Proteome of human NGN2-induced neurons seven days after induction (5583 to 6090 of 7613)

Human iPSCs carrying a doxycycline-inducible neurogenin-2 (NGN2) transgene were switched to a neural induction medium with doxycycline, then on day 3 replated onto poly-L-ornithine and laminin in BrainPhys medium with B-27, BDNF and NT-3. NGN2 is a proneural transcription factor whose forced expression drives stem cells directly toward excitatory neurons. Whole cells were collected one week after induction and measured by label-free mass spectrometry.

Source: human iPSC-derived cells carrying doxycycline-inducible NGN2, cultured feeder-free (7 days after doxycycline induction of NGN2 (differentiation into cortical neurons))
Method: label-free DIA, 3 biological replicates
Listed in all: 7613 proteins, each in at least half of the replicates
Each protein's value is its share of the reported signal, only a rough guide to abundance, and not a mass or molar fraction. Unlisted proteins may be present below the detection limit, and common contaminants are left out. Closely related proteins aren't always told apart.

RBBP6 — 7.6 ppm
FAM133B — 7.6 ppm
C5orf22 — 7.6 ppm
SFXN4 — 7.6 ppm
ERI1 — 7.6 ppm
TSEN34 — 7.6 ppm
SRA1 — 7.6 ppm
CDKN2AIPNL — 7.6 ppm
LIG1 — 7.6 ppm
GHDC — 7.6 ppm
GALNT17 — 7.6 ppm
NELL2 — 7.6 ppm
CASD1 — 7.6 ppm
PFDN4 — 7.6 ppm
REPIN1 — 7.6 ppm
DTNA — 7.6 ppm
NCOA1 — 7.6 ppm
SLC25A32 — 7.6 ppm
CSRP2 — 7.6 ppm
LXN — 7.6 ppm
HS6ST1 — 7.5 ppm
RASGRP2 — 7.5 ppm
CDK19 — 7.5 ppm
OPLAH — 7.5 ppm
PHF12 — 7.5 ppm
NDUFC1 — 7.5 ppm
THTPA — 7.5 ppm
GNAT3 — 7.5 ppm
BID — 7.5 ppm
DDR1 — 7.5 ppm
NEBL — 7.5 ppm
ATG13 — 7.5 ppm
PAXIP1 — 7.5 ppm
EIF2AK4 — 7.5 ppm
CAST — 7.5 ppm
OSBPL11 — 7.5 ppm
PNMA1 — 7.5 ppm
TRIM13 — 7.4 ppm
ZNF292 — 7.4 ppm
DNASE2 — 7.4 ppm
NSD1 — 7.4 ppm
PSD2 — 7.4 ppm
DDHD2 — 7.4 ppm
NEPRO — 7.4 ppm
KBTBD4 — 7.4 ppm
GRB10 — 7.4 ppm
ARHGEF18 — 7.4 ppm
NPDC1 — 7.4 ppm
TK2 — 7.4 ppm
SMARCAL1 — 7.4 ppm
IGSF21 — 7.4 ppm
PCDHB5 — 7.4 ppm
APBB2 — 7.4 ppm
BUD13 — 7.4 ppm
COMMD8 — 7.4 ppm
MICU3 — 7.4 ppm
MAPK12 — 7.4 ppm
CHD9 — 7.4 ppm
TRPT1 — 7.4 ppm
PFKFB4 — 7.3 ppm
STK26 — 7.3 ppm
TRIM32 — 7.3 ppm
SEPTIN10 — 7.3 ppm
REXO4 — 7.3 ppm
PMF1 — 7.3 ppm
CLDND1 — 7.3 ppm
WASHC2A — 7.3 ppm
PPP1R9A — 7.3 ppm
CIAO3 — 7.3 ppm
FSTL1 — 7.3 ppm
NFYA — 7.3 ppm
MAGI1 — 7.3 ppm
SYT5 — 7.3 ppm
NCAPH — 7.3 ppm
QPCTL — 7.3 ppm
GCFC2 — 7.3 ppm
OXNAD1 — 7.3 ppm
ZNF91 — 7.3 ppm
PPFIA2 — 7.3 ppm
IDS — 7.3 ppm
KDM2A — 7.2 ppm
KMT2A — 7.2 ppm
WDR59 — 7.2 ppm
C6orf89 — 7.2 ppm
APLP1 — 7.2 ppm
TOR3A — 7.2 ppm
ATF7IP — 7.2 ppm
THEM4 — 7.2 ppm
TLK2 — 7.2 ppm
CAAP1 — 7.2 ppm
GPX7 — 7.2 ppm, found in 2 of 3
TGOLN2 — 7.2 ppm
MRC2 — 7.2 ppm
USP30 — 7.2 ppm
PAXX — 7.2 ppm
NFAT5 — 7.2 ppm
CAV1 — 7.2 ppm
SH3BP5L — 7.2 ppm, found in 2 of 3
FAM32A — 7.1 ppm
CMBL — 7.1 ppm
DIPK1B — 7.1 ppm
JAM2 — 7.1 ppm
DCAF5 — 7.1 ppm
PPP1R3E — 7.1 ppm
UBE2S — 7.1 ppm
MED18 — 7.1 ppm
RIC8B — 7.1 ppm
STIM2 — 7.1 ppm
LIMCH1 — 7.1 ppm
SNX19 — 7.1 ppm
PSMG4 — 7.1 ppm
TDP1 — 7.1 ppm
PEX10 — 7.1 ppm
MSL2 — 7.1 ppm
KAT5 — 7.1 ppm
C5orf24 — 7.1 ppm
STX2 — 7.1 ppm
MAF1 — 7.1 ppm
SLC39A6 — 7.1 ppm
MED29 — 7 ppm
CCPG1 — 7 ppm
ESRRB — 7 ppm
RPAIN — 7 ppm, found in 2 of 3
ABCD2 — 7 ppm
SHROOM2 — 7 ppm
CHPF — 7 ppm
CCNL2 — 7 ppm
ELFN1 — 7 ppm
AFG1L — 7 ppm
MRPL51 — 7 ppm
USP16 — 7 ppm
WDR45 — 7 ppm
PRKAB2 — 7 ppm
PEX13 — 7 ppm
ARL10 — 7 ppm
EFNA5 — 7 ppm
APH1B — 7 ppm
SPOCK1 — 7 ppm
GGA1 — 7 ppm
DPP9 — 7 ppm
C2orf69 — 7 ppm
NOB1 — 7 ppm
HAUS5 — 6.9 ppm
ITPR3 — 6.9 ppm
NDST1 — 6.9 ppm
CDH8 — 6.9 ppm
SLC20A2 — 6.9 ppm
FARS2 — 6.9 ppm
SUPT20H — 6.9 ppm
MRM1 — 6.9 ppm
ENGASE — 6.9 ppm
ACVR2A — 6.9 ppm
KLHL9 — 6.9 ppm
SUPT7L — 6.9 ppm
RIF1 — 6.9 ppm
CRPPA — 6.9 ppm
DPP7 — 6.9 ppm
POLR2J/POLR2J3 — 6.9 ppm
SERINC3 — 6.9 ppm
TOP3B — 6.9 ppm
GPM6B — 6.9 ppm
BOLA1 — 6.8 ppm
SMG7 — 6.8 ppm
DENND4B — 6.8 ppm
LMTK3 — 6.8 ppm
PRCC — 6.8 ppm
YJU2 — 6.8 ppm
SRXN1 — 6.8 ppm
EVI5L — 6.8 ppm
NPR2 — 6.8 ppm
AP5Z1 — 6.8 ppm
ZGPAT — 6.8 ppm
SEC24D — 6.8 ppm
TAF5L — 6.8 ppm
SLC25A52/SLC25A51 — 6.8 ppm
FEZ1 — 6.8 ppm
IFITM3 — 6.8 ppm
PLBD1 — 6.8 ppm
KHDRBS2 — 6.8 ppm
GRK6 — 6.8 ppm
PCDH9 — 6.8 ppm
C2CD2 — 6.8 ppm
ALKBH7 — 6.8 ppm
EVL — 6.8 ppm
SPATA20 — 6.8 ppm
TMEM104 — 6.7 ppm
CCNT2 — 6.7 ppm
HUS1 — 6.7 ppm
ABCA1 — 6.7 ppm
ZFTRAF1 — 6.7 ppm
NRDE2 — 6.7 ppm
FRMD3 — 6.7 ppm
TMEM120B — 6.7 ppm
GSDME — 6.7 ppm
MTRF1 — 6.7 ppm
GPATCH8 — 6.7 ppm
GLMP — 6.7 ppm
RIPK1 — 6.7 ppm
RSPRY1 — 6.7 ppm
TTC13 — 6.7 ppm
TRIM27 — 6.7 ppm
SNX13 — 6.7 ppm
CASP9 — 6.7 ppm
PANK2 — 6.7 ppm
SEPHS2 — 6.7 ppm
KLHDC4 — 6.7 ppm
DCAF8 — 6.7 ppm
MARS2 — 6.7 ppm
MORF4L2 — 6.7 ppm
PDRG1 — 6.6 ppm
CDK5RAP1 — 6.6 ppm
UBASH3B — 6.6 ppm
RPS6KA5 — 6.6 ppm
PRTFDC1 — 6.6 ppm
WDR73 — 6.6 ppm
FCSK — 6.6 ppm
RNF113A — 6.6 ppm
NPTXR — 6.6 ppm, found in 2 of 3
SMC6 — 6.6 ppm
MPP3 — 6.6 ppm
UBAC1 — 6.6 ppm
KDM5A — 6.6 ppm
MYO9B — 6.6 ppm
TDP2 — 6.6 ppm
VRK3 — 6.6 ppm
DPH2 — 6.6 ppm
ZBTB10 — 6.6 ppm
WNK3 — 6.6 ppm
PMS2 — 6.6 ppm
DMTN — 6.6 ppm
ANGEL2 — 6.6 ppm
CMC4 — 6.6 ppm
SDHAF4 — 6.6 ppm
FBXW2 — 6.6 ppm
PSD — 6.6 ppm
SRFBP1 — 6.6 ppm
EPHB3 — 6.6 ppm
FAM171A1 — 6.6 ppm
ADAP1 — 6.6 ppm
CAMK1D — 6.6 ppm
TLK1 — 6.6 ppm
EIF4EBP2 — 6.5 ppm
GPAM — 6.5 ppm
TYW5 — 6.5 ppm
TEX264 — 6.5 ppm
MAPDA — 6.5 ppm
DCP2 — 6.5 ppm
PPP4R2 — 6.5 ppm
CDK2 — 6.5 ppm
PCMTD1 — 6.5 ppm
NDUFAF6 — 6.5 ppm
SUV39H2 — 6.5 ppm
SIPA1L1 — 6.5 ppm
KMT2D — 6.5 ppm
NLRX1 — 6.5 ppm
CD99L2 — 6.5 ppm
PHF1 — 6.5 ppm
ATP6V0C — 6.5 ppm
PHLDB1 — 6.5 ppm
PODXL — 6.5 ppm
NCAN — 6.5 ppm
PTP4A3 — 6.5 ppm
PEX6 — 6.5 ppm
SAP30 — 6.5 ppm
ACADS — 6.5 ppm
ANAPC10 — 6.4 ppm
GSTT2/GSTT2B — 6.4 ppm
C12orf57 — 6.4 ppm
TNRC6C — 6.4 ppm
SLITRK1 — 6.4 ppm
IL1RAP — 6.4 ppm
OTUD4 — 6.4 ppm
PLPP6 — 6.4 ppm
ZNF687 — 6.4 ppm
SOS2 — 6.4 ppm
PPCDC — 6.4 ppm
ESPN — 6.4 ppm
NAA38 — 6.4 ppm
GFER — 6.4 ppm
C6orf47 — 6.4 ppm
LRRC42 — 6.4 ppm
RIGI — 6.4 ppm
UBXN2B — 6.4 ppm
DROSHA — 6.4 ppm
TRAPPC14 — 6.4 ppm
PIPSL — 6.4 ppm
AP5M1 — 6.4 ppm
CERS2 — 6.4 ppm
KRT7 — 6.3 ppm
MED8 — 6.3 ppm
IRS2 — 6.3 ppm
TAF5 — 6.3 ppm
FKBP15 — 6.3 ppm
FAM76B — 6.3 ppm
VMP1 — 6.3 ppm
SPIN2A/SPIN2B — 6.3 ppm
RNF31 — 6.3 ppm
SCAF11 — 6.3 ppm
RHOG — 6.3 ppm
COX11 — 6.3 ppm
RPS4Y1 — 6.3 ppm
RUNX1T1 — 6.3 ppm
PRR12 — 6.3 ppm
ZNF362 — 6.3 ppm
IKBIP — 6.2 ppm
SSH3 — 6.2 ppm
WDR89 — 6.2 ppm
MICU2 — 6.2 ppm
SLC17A6 — 6.2 ppm
SMG5 — 6.2 ppm
NAB2 — 6.2 ppm
B4GALT4 — 6.2 ppm
GPR162 — 6.2 ppm, found in 2 of 3
LGI2 — 6.2 ppm
NEK1 — 6.2 ppm
BMP1 — 6.2 ppm
MON1B — 6.2 ppm
TMF1 — 6.2 ppm
HELZ — 6.2 ppm
PDK2 — 6.2 ppm
DNAJB14 — 6.2 ppm
SEMA6D — 6.2 ppm
AGPAT3 — 6.2 ppm
BRAP — 6.2 ppm
HPS5 — 6.2 ppm
PPHLN1 — 6.2 ppm
FDX1 — 6.2 ppm
PECR — 6.2 ppm
KIAA1549 — 6.2 ppm
ERBIN — 6.2 ppm
USP33 — 6.1 ppm
SREK1 — 6.1 ppm
BEND3 — 6.1 ppm
PGAM2 — 6.1 ppm
KLHDC8A — 6.1 ppm
RSRC1 — 6.1 ppm
DUS1L — 6.1 ppm
PLEKHG2 — 6.1 ppm
RPS19BP1 — 6.1 ppm
HDAC8 — 6.1 ppm
EML3 — 6.1 ppm
PLEKHB2 — 6.1 ppm
UBE2G1 — 6.1 ppm
STAMBPL1 — 6.1 ppm
TTC17 — 6.1 ppm
R3HCC1 — 6.1 ppm
MAZ — 6.1 ppm
PAFAH2 — 6.1 ppm
PIAS1 — 6.1 ppm
CDC123 — 6.1 ppm
EZH2 — 6.1 ppm
SALL3 — 6.1 ppm
SNX8 — 6.1 ppm
DMWD — 6.1 ppm
MAPK9 — 6.1 ppm, found in 2 of 3
DAB1 — 6.1 ppm, found in 2 of 3
DIP2A — 6.1 ppm
RFX1 — 6 ppm
PPIC — 6 ppm
GOLGA1 — 6 ppm
RBM19 — 6 ppm
CES2 — 6 ppm
BACH1 — 6 ppm
TCEAL5 — 6 ppm
TMEM59 — 6 ppm
HAUS6 — 6 ppm
ITCH — 6 ppm
DNAJC14 — 6 ppm
HYI — 6 ppm
SEC22A — 6 ppm
USP28 — 6 ppm
ZNF791 — 6 ppm
INF2 — 6 ppm
GGT5 — 6 ppm
UBAP1 — 6 ppm
RENBP — 6 ppm
MCL1 — 6 ppm
FAM110A — 6 ppm
USP31 — 6 ppm
SHMT1 — 6 ppm
GALNT16 — 6 ppm
MKRN2 — 6 ppm
SALL1 — 6 ppm, found in 2 of 3
GPATCH1 — 6 ppm
RPP21 — 6 ppm, found in 2 of 3
PCDH7 — 6 ppm
GPRC5B — 6 ppm
KRI1 — 5.9 ppm
NDUFA1 — 5.9 ppm
TAGLN — 5.9 ppm
CAB39L — 5.9 ppm
SLC8A1 — 5.9 ppm
ZNF346 — 5.9 ppm
SSH2 — 5.9 ppm
VPS13D — 5.9 ppm
FAM8A1 — 5.9 ppm
CSRP1 — 5.9 ppm
TBC1D4 — 5.9 ppm
PHYH — 5.9 ppm
ATG101 — 5.9 ppm
CWF19L2 — 5.9 ppm
ICMT — 5.9 ppm
ADARB2 — 5.9 ppm
CUL7 — 5.9 ppm
PISD — 5.9 ppm
IP6K1 — 5.9 ppm
CTDSPL2 — 5.9 ppm
PEDS1 — 5.8 ppm
LIPE — 5.8 ppm
FAAP100 — 5.8 ppm, found in 2 of 3
SAMD4B — 5.8 ppm
MTMR12 — 5.8 ppm
ARHGEF25 — 5.8 ppm
ZKSCAN1 — 5.8 ppm
RERE — 5.8 ppm
INHBE — 5.8 ppm
BACH2 — 5.8 ppm
SYT11 — 5.8 ppm
DOP1A — 5.8 ppm
UNC5B — 5.8 ppm
FIGN — 5.8 ppm
FAM117B — 5.8 ppm
FAM193A — 5.8 ppm
ENC1 — 5.8 ppm
PRPF40B — 5.8 ppm
GALM — 5.8 ppm
AMOT — 5.8 ppm
FBXW9 — 5.8 ppm
DDI1 — 5.8 ppm
GORASP1 — 5.8 ppm
SDK2 — 5.8 ppm
MIEF2 — 5.8 ppm
YTHDF2 — 5.8 ppm
FEM1B — 5.7 ppm
ENTPD6 — 5.7 ppm
SCN3B — 5.7 ppm
ARHGAP10 — 5.7 ppm
LPIN1 — 5.7 ppm
HAUS1 — 5.7 ppm
KIAA0513 — 5.7 ppm
SLIT2 — 5.7 ppm
TM7SF3 — 5.7 ppm
FRMD4A — 5.7 ppm
BTD — 5.7 ppm
RRP36 — 5.7 ppm, found in 2 of 3
ZNFX1 — 5.7 ppm
GRPEL2 — 5.7 ppm
MAD2L2 — 5.7 ppm
TENT4B — 5.7 ppm, found in 2 of 3
ZDHHC18 — 5.7 ppm
MTHFSD — 5.6 ppm
MBTPS2 — 5.6 ppm, found in 2 of 3
LRIG2 — 5.6 ppm
LRRFIP1 — 5.6 ppm
ABCD4 — 5.6 ppm, found in 2 of 3
LARGE1 — 5.6 ppm
SLC8A2 — 5.6 ppm
ADAM9 — 5.6 ppm
GRIK2 — 5.6 ppm
RYR2 — 5.6 ppm
CTDNEP1 — 5.6 ppm, found in 2 of 3
CCNL1 — 5.6 ppm
TSC22D4 — 5.6 ppm
TMEM94 — 5.6 ppm, found in 2 of 3
EYA3 — 5.6 ppm
CBX4 — 5.6 ppm
KHDC4 — 5.6 ppm
RANGRF — 5.6 ppm
FBXO11 — 5.6 ppm
PCDHGB5 — 5.6 ppm
FPGT — 5.6 ppm
PLEKHO1 — 5.6 ppm
METTL21A — 5.6 ppm
ADAT3 — 5.5 ppm
ATF2 — 5.5 ppm
HECA — 5.5 ppm
PFKFB3 — 5.5 ppm
IFT81 — 5.5 ppm
KCNA6 — 5.5 ppm
C1QL1 — 5.5 ppm
RAB28 — 5.5 ppm
TIMMDC1 — 5.5 ppm
LZTR1 — 5.5 ppm
TIGAR — 5.5 ppm
FIZ1 — 5.5 ppm
NR2C2AP — 5.5 ppm
FAM219A — 5.5 ppm
CUEDC2 — 5.5 ppm
ZNF689 — 5.5 ppm
CA14 — 5.5 ppm
GPR155 — 5.5 ppm
TTC9B — 5.5 ppm
RNASEH2B — 5.5 ppm
LRRC41 — 5.5 ppm
MTF2 — 5.5 ppm
PIGQ — 5.5 ppm
TTC38 — 5.5 ppm
ARAP3 — 5.5 ppm
RPS6KA2 — 5.5 ppm
BLOC1S4 — 5.5 ppm
LYST — 5.5 ppm
STOML1 — 5.5 ppm
SAMD8 — 5.5 ppm, found in 2 of 3
HYCC2 — 5.4 ppm
WDR24 — 5.4 ppm
MCRS1 — 5.4 ppm
CNTNAP5 — 5.4 ppm
RNF13 — 5.4 ppm